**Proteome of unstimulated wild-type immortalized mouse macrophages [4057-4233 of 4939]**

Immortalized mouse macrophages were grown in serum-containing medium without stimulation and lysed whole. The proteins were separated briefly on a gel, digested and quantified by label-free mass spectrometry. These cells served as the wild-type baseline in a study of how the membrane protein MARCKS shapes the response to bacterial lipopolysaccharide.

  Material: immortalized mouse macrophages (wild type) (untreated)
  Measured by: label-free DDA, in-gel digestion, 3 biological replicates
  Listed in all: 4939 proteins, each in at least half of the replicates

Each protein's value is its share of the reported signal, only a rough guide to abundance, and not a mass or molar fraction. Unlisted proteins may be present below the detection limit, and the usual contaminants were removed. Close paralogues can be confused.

  Dym Dymeclin — 4.6 ppm
  Mrpl20 Large ribosomal subunit protein bL20m — 4.6 ppm
  Stx17 Syntaxin-17 — 4.6 ppm
  Pdrg1 p53 and DNA damage-regulated protein 1 — 4.6 ppm
  Spart Spartin — 4.6 ppm
  Tmed3 Transmembrane emp24 domain-containing protein 3 — 4.6 ppm
  Nat2 Arylamine N-acetyltransferase 2 — 4.6 ppm
  Pycr1 Pyrroline-5-carboxylate reductase 1, mitochondrial — 4.5 ppm
  Pik3cb Phosphatidylinositol 4,5-bisphosphate 3-kinase catalytic subunit beta isoform — 4.5 ppm
  Cyfip2 Cytoplasmic FMR1-interacting protein 2 — 4.5 ppm
  Sys1 Protein SYS1 homolog — 4.5 ppm
  Ttc39b Tetratricopeptide repeat protein 39B — 4.5 ppm
  Polr2j DNA-directed RNA polymerase II subunit RPB11 — 4.5 ppm
  Ubac2 Ubiquitin-associated domain-containing protein 2 — 4.5 ppm
  Dmap1 DNA methyltransferase 1-associated protein 1 — 4.5 ppm
  Agap3 Arf-GAP with GTPase, ANK repeat and PH domain-containing protein 3 — 4.5 ppm
  P2rx4 P2X purinoceptor 4 — 4.5 ppm
  Thap11 THAP domain-containing protein 11 — 4.5 ppm
  Uqcrh Cytochrome b-c1 complex subunit 6, mitochondrial — 4.5 ppm
  Steep1 STING ER exit protein — 4.5 ppm
  Slc25a25 Mitochondrial adenyl nucleotide antiporter SLC25A25 — 4.5 ppm
  Orc6 Origin recognition complex subunit 6 — 4.5 ppm
  Shcbp1 SHC SH2 domain-binding protein 1 — 4.5 ppm
  Knstrn Small kinetochore-associated protein — 4.5 ppm
  Tbce Tubulin-specific chaperone E — 4.5 ppm
  Eci2 Enoyl-CoA delta isomerase 2 — 4.5 ppm
  Ahsa2 Activator of 90 kDa heat shock protein ATPase homolog 2 — 4.5 ppm
  Klhl22 Kelch-like protein 22 — 4.5 ppm
  Slc25a32 Solute carrier family 25 member 32 — 4.5 ppm
  Cstf2t Cleavage stimulation factor subunit 2 tau variant — 4.4 ppm
  Ccdc50 Coiled-coil domain-containing protein 50 — 4.4 ppm
  Gins1 DNA replication complex GINS protein PSF1 — 4.4 ppm
  Cdkn2aipnl CDKN2AIP N-terminal-like protein — 4.4 ppm
  Smn1 Survival motor neuron protein — 4.4 ppm
  Ccdc59 Thyroid transcription factor 1-associated protein 26 — 4.4 ppm
  Flcn Folliculin — 4.4 ppm
  Tia1 Cytotoxic granule associated RNA binding protein TIA1 — 4.4 ppm
  Usp36 Ubiquitin carboxyl-terminal hydrolase 36 — 4.4 ppm
  Kif16b Kinesin-like protein KIF16B — 4.4 ppm
  Slc12a2 Solute carrier family 12 member 2 — 4.3 ppm
  Golga4 Golgin subfamily A member 4 — 4.3 ppm
  Q3UE31 Uncharacterized protein KIAA0930 homolog — 4.3 ppm
  Armt1 Damage-control phosphatase ARMT1 — 4.3 ppm
  Tbcel Tubulin-specific chaperone cofactor E-like protein — 4.3 ppm
  Ppp1r21 Protein phosphatase 1 regulatory subunit 21 — 4.3 ppm
  Mef2a Myocyte-specific enhancer factor 2A — 4.3 ppm
  Cdc20 Cell division cycle protein 20 homolog — 4.3 ppm
  Chid1 Chitinase domain-containing protein 1 — 4.3 ppm
  Ndufb2 NADH dehydrogenase [ubiquinone] 1 beta subcomplex subunit 2, mitochondrial — 4.3 ppm
  Q8VE95 UPF0598 protein C8orf82 homolog — 4.3 ppm
  Sfn 14-3-3 protein sigma — 4.3 ppm, detected in 2 of 3
  Tfb1m Dimethyladenosine transferase 1, mitochondrial — 4.3 ppm
  Tacc1 Transforming acidic coiled-coil-containing protein 1 — 4.3 ppm
  Lgals9 Galectin-9 — 4.3 ppm
  Seh1l Nucleoporin SEH1 — 4.3 ppm
  Hmcn2 Hemicentin-2 — 4.3 ppm
  Trim26 Tripartite motif-containing protein 26 — 4.3 ppm
  Tomm6 Mitochondrial import receptor subunit TOM6 homolog — 4.2 ppm
  Baiap2 BAR/IMD domain-containing adapter protein 2 — 4.2 ppm
  Chtf18 Chromosome transmission fidelity protein 18 homolog — 4.2 ppm
  Usf2 Upstream stimulatory factor 2 — 4.2 ppm, detected in 2 of 3
  Nars2 Asparaginyl-tRNA synthetase — 4.2 ppm
  Ddhd2 Triacylglycerol hydrolase DDHD2 — 4.2 ppm
  Pex6 Peroxisomal ATPase PEX6 — 4.2 ppm
  Ttpal Alpha-tocopherol transfer protein-like — 4.2 ppm
  Agfg2 Arf-GAP domain and FG repeat-containing protein 2 — 4.2 ppm
  Med24 Mediator of RNA polymerase II transcription subunit 24 — 4.2 ppm
  Trit1 tRNA dimethylallyltransferase — 4.2 ppm, detected in 2 of 3
  Pggt1b Geranylgeranyl transferase type-1 subunit beta — 4.2 ppm
  Tbck TBC domain-containing protein kinase-like protein — 4.2 ppm
  Ube2r2 Ubiquitin-conjugating enzyme E2 R2 — 4.2 ppm
  Trappc13 Trafficking protein particle complex subunit 13 — 4.1 ppm
  Med27 Mediator of RNA polymerase II transcription subunit 27 — 4.1 ppm
  Bles03 UPF0696 protein C11orf68 homolog — 4.1 ppm
  Lrrfip2 Leucine-rich repeat flightless-interacting protein 2 — 4.1 ppm
  Chd7 Chromodomain-helicase-DNA-binding protein 7 — 4.1 ppm, detected in 2 of 3
  Terf2 Telomeric repeat-binding factor 2 — 4.1 ppm
  Xrcc5 X-ray repair cross-complementing protein 5 — 4.1 ppm
  Fxyd5 FXYD domain-containing ion transport regulator 5 — 4.1 ppm
  Mdc1 Mediator of DNA damage checkpoint protein 1 — 4.1 ppm
  Mfge8 Lactadherin — 4.1 ppm
  Usp38 Ubiquitin carboxyl-terminal hydrolase 38 — 4.1 ppm
  Q6PIU9 Uncharacterized protein FLJ45252 homolog — 4.1 ppm
  Madd MAP kinase-activating death domain protein — 4 ppm
  Glmp Glycosylated lysosomal membrane protein — 4 ppm
  Qtrt2 Queuine tRNA-ribosyltransferase accessory subunit 2 — 4 ppm
  Cdc34 Ubiquitin-conjugating enzyme E2 R1 — 4 ppm
  Lage3 EKC/KEOPS complex subunit Lage3 — 4 ppm
  Adck1 AarF domain-containing protein kinase 1 — 4 ppm
  Klf16 Krueppel-like factor 16 — 4 ppm
  Basp1 Brain acid soluble protein 1 — 4 ppm
  Rbm33 RNA-binding protein 33 — 4 ppm
  Nr2c2ap Nuclear receptor 2C2-associated protein — 4 ppm
  Slc23a2 Solute carrier family 23 member 2 — 4 ppm
  Ppp3cb Serine/threonine-protein phosphatase 2B catalytic subunit beta isoform — 4 ppm
  Dmxl1 DmX-like protein 1 — 4 ppm
  Gdap2 Ganglioside-induced differentiation-associated protein 2 — 4 ppm
  Nudt3 Diphosphoinositol polyphosphate phosphohydrolase 1 — 4 ppm
  Ccny Cyclin-Y — 4 ppm
  Dido1 Death-inducer obliterator 1 — 4 ppm
  Nipsnap2 Protein NipSnap homolog 2 — 3.9 ppm
  Rbks Ribokinase — 3.9 ppm
  Stx3 Syntaxin-3 — 3.9 ppm, detected in 2 of 3
  Rnf149 E3 ubiquitin-protein ligase RNF149 — 3.9 ppm
  Nmt2 Glycylpeptide N-tetradecanoyltransferase 2 — 3.9 ppm
  Mycbp c-Myc-binding protein — 3.9 ppm
  Emc10 ER membrane protein complex subunit 10 — 3.9 ppm
  Bmp2k BMP-2-inducible protein kinase — 3.9 ppm
  Ramac RNA guanine-N7 methyltransferase activating subunit — 3.9 ppm
  Med11 Mediator of RNA polymerase II transcription subunit 11 — 3.9 ppm
  Nt5dc1 5'-nucleotidase domain-containing protein 1 — 3.9 ppm
  Mfsd5 Molybdate-anion transporter — 3.9 ppm
  Zmat2 Zinc finger matrin-type protein 2 — 3.9 ppm
  Tmsb10 Thymosin beta-10 — 3.9 ppm, detected in 2 of 3
  Gins3 DNA replication complex GINS protein PSF3 — 3.9 ppm
  Tor3a Torsin-3A — 3.9 ppm
  Itpr1 Inositol 1,4,5-trisphosphate-gated calcium channel ITPR1 — 3.9 ppm
  Cetn2 Centrin-2 — 3.9 ppm
  Atxn2 Ataxin-2 — 3.9 ppm
  Mrpl54 Large ribosomal subunit protein mL54 — 3.9 ppm
  Trappc2 Trafficking protein particle complex subunit 2 — 3.9 ppm
  Pip4p2 Type 2 phosphatidylinositol 4,5-bisphosphate 4-phosphatase — 3.9 ppm
  Kifap3 Kinesin-associated protein 3 — 3.9 ppm
  Irak4 Interleukin-1 receptor-associated kinase 4 — 3.9 ppm
  Mocs2 Molybdopterin synthase catalytic subunit — 3.9 ppm
  Ninj1 Ninjurin-1 — 3.8 ppm
  Pex14 Peroxisomal membrane protein PEX14 — 3.8 ppm
  Sde2 Splicing regulator SDE2 — 3.8 ppm
  Dus2 tRNA-dihydrouridine(20) synthase [NAD(P)+]-like — 3.8 ppm
  Cbr3 Carbonyl reductase [NADPH] 3 — 3.8 ppm
  Ak1 Adenylate kinase isoenzyme 1 — 3.8 ppm
  Bloc1s5 Biogenesis of lysosome-related organelles complex 1 subunit 5 — 3.8 ppm
  Bcl2l1 Bcl-2-like protein 1 — 3.8 ppm
  Cr1l Complement component receptor 1-like protein — 3.8 ppm
  Med8 Mediator of RNA polymerase II transcription subunit 8 — 3.8 ppm
  Epsti1 Epithelial-stromal interaction protein 1 — 3.8 ppm, detected in 2 of 3
  Vsir V-type immunoglobulin domain-containing suppressor of T-cell activation — 3.8 ppm
  Morc2a ATPase MORC2A — 3.8 ppm
  Nmnat3 Nicotinamide/nicotinic acid mononucleotide adenylyltransferase 3 — 3.8 ppm
  Alg1 Chitobiosyldiphosphodolichol beta-mannosyltransferase — 3.8 ppm
  Ggct Gamma-glutamylcyclotransferase — 3.8 ppm
  Trex1 Three-prime repair exonuclease 1 — 3.8 ppm
  Gpatch4 G patch domain-containing protein 4 — 3.7 ppm
  Gtf2h1 General transcription factor IIH subunit 1 — 3.7 ppm
  Coq8b Atypical kinase COQ8B, mitochondrial — 3.7 ppm
  Erc1 ELKS/Rab6-interacting/CAST family member 1 — 3.7 ppm
  Nckap5l Nck-associated protein 5-like — 3.7 ppm
  Fads1 Acyl-CoA (8-3)-desaturase — 3.7 ppm
  Ydjc Carbohydrate deacetylase — 3.7 ppm
  Rmnd5a E3 ubiquitin-protein ligase RMND5A — 3.7 ppm
  Prcp Lysosomal Pro-X carboxypeptidase — 3.7 ppm
  Clec10a C-type lectin domain family 10 member A — 3.7 ppm
  Akt1s1 Proline-rich AKT1 substrate 1 — 3.7 ppm
  Ddx50 ATP-dependent RNA helicase DDX50 — 3.7 ppm
  Me1 NADP-dependent malic enzyme — 3.7 ppm
  Oxsm 3-oxoacyl-[acyl-carrier-protein] synthase, mitochondrial — 3.7 ppm, detected in 2 of 3
  Foxp1 Forkhead box protein P1 — 3.7 ppm
  Dctpp1 dCTP pyrophosphatase 1 — 3.7 ppm
  Slc35f6 Solute carrier family 35 member F6 — 3.7 ppm
  Lrrc14 Leucine-rich repeat-containing protein 14 — 3.7 ppm
  Rnf25 E3 ubiquitin-protein ligase RNF25 — 3.6 ppm, detected in 2 of 3
  Lgals3bp Galectin-3-binding protein — 3.6 ppm
  Tbc1d9b TBC1 domain family member 9B — 3.6 ppm
  Ttc9c Tetratricopeptide repeat protein 9C — 3.6 ppm
  Psen2 Presenilin-2 — 3.6 ppm
  Dhx40 Probable ATP-dependent RNA helicase DHX40 — 3.6 ppm
  Stx16 Syntaxin-16 — 3.6 ppm
  Bcl10 B-cell lymphoma/leukemia 10 — 3.6 ppm
  Riok3 Serine/threonine-protein kinase RIO3 — 3.6 ppm
  Ubr1 E3 ubiquitin-protein ligase UBR1 — 3.6 ppm
  Psme4 Proteasome activator complex subunit 4 — 3.6 ppm
  Ikbkg NF-kappa-B essential modulator — 3.6 ppm, detected in 2 of 3
  Kif3b Kinesin-like protein KIF3B — 3.6 ppm
  Dicer1 Endoribonuclease Dicer — 3.6 ppm
  Higd1a HIG1 domain family member 1A, mitochondrial — 3.6 ppm, detected in 2 of 3
  Mtmr9 Myotubularin-related protein 9 — 3.6 ppm
  Mtpap Poly(A) RNA polymerase, mitochondrial — 3.6 ppm